# Sus scrofa TMEM201, Transmembrane protein 201 [ENSSSCP00000003678.2]

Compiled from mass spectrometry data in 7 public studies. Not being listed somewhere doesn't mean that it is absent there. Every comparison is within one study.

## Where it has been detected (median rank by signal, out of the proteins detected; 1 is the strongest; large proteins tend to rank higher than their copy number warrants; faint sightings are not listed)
longissimus dorsi muscle; no. 1400 of 5100 (1 study)
granulosa cells; no. 1200 of 3100 (1 study)
endometrium; no. 3100 of 5100 (1 study)
right ventricle; no. 3200 of 5000 (1 study)
left atrium; no. 3300 of 5200 (1 study)
left ventricle; no. 3400 of 5000 (1 study)
lung; no. 3800 of 6100 (1 study)
pancreas; no. 4200 of 6900 (1 study)
pancreatic ductal organoids; no. 4600 of 8300 (1 study)

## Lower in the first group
6 months vs 0 months old, large-body Lijiang pigs — longissimus dorsi muscle of large-body Lijiang pigs — 3.9× (n=3)
6 months vs 0 months old, small-body Lijiang pigs — longissimus dorsi muscle of small-body Lijiang pigs — 2.9× (n=3)